## YIPF4, Protein YIPF, Canis lupus

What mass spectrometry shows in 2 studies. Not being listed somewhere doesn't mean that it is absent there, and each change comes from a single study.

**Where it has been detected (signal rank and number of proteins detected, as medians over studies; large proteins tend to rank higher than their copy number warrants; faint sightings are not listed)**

  endothelial colony-forming cells — rank 3900 of 7200 (1 study)

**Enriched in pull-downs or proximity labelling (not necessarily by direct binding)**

  claudin 10b pull-down vs GFP alone — anti-GFP pull-downs from MDCK-C7 cells expressing tagged human claudins or GFP — 2.3x (n=4)
  claudin 18.1 pull-down vs GFP alone — anti-GFP pull-downs from MDCK-C7 cells expressing tagged human claudins or GFP — quantified only in Claudin 18.1 (n=4)